# At1g07750 (AT1G07750 protein) in Arabidopsis thaliana

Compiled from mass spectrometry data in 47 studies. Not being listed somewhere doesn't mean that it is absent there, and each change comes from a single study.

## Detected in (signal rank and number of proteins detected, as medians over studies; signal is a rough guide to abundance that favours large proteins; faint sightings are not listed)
mature pollen  #16 of 3700 (1 study)
cell suspension culture  #340 of 4800 (1 study)
root  #520 of 5700 (6 studies, 200 to 1600)
embryo  #400 of 1900 (1 study)
dry seed  #600 of 2800 (1 study)
shoot  #1200 of 6000 (3 studies, 330 to 1400)
leaf epidermis (Arabidopsis thaliana with Fusarium graminearum)  #990 of 3600 (1 study)
leaf epidermis  #1100 of 3700 (1 study)
cultured cells  #1100 of 3500 (3 studies, 310 to 2800)
seed  #710 of 1400 (3 studies, 640 to 930)
rosette  #1400 of 3800 (3 studies, 1300 to 1500)
seedling  #1600 of 4700 (11 studies, middle half 1300 to 1800)
leaf  #1200 of 2800 (7 studies, 1100 to 2100)
whole plant  #1800 of 4600 (5 studies, 900 to 4000)

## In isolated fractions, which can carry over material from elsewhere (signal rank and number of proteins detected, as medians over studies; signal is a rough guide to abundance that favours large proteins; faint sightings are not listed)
hypocotyl, cytosol  #260 of 2900 (1 study)
seed, monosomes  #500 of 6300 (1 study)
cell suspension culture, soluble fraction  #570 of 6000 (1 study)
seed, polysomes  #740 of 5300 (1 study)
cultured cells, clathrin-coated vesicles  #670 of 3400 (1 study)
leaf apoplast, apoplastic fluid (Arabidopsis thaliana with Albugo candida)  #540 of 2000 (1 study)
leaf apoplast, apoplastic fluid (Arabidopsis thaliana with Albugo laibachii)  #560 of 2000 (1 study)

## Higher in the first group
150 mM NaCl for 2 days vs untreated, in Col-0 — seedlings of Arabidopsis thaliana Col-0 — 1.9-fold (n=3)
proUBQ10::sfGFP-MfnG (OMY-producing) vs wild type — shoots of 14-day-old Arabidopsis thaliana seedlings grown on MS Gelzan plates — 2-fold (n=3)
nitrogen starvation vs control with nitrogen — Arabidopsis thaliana Col-0 plants — 2-fold (n=4)
nitrogen starvation vs control with nitrogen, in atg5 knockout — Arabidopsis thaliana plants — 1.9-fold (n=4)
nitrogen starvation vs control with nitrogen, in atg7 knockout — Arabidopsis thaliana plants — 1.9-fold (n=4)
nitrogen starvation vs control with nitrogen, in atg8 nine-gene mutant — Arabidopsis thaliana plants — 1.8-fold (n=4)

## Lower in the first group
48 h phosphate resupply vs continued phosphate starvation — shoots of Arabidopsis thaliana seedlings — 1.7-fold (n=4)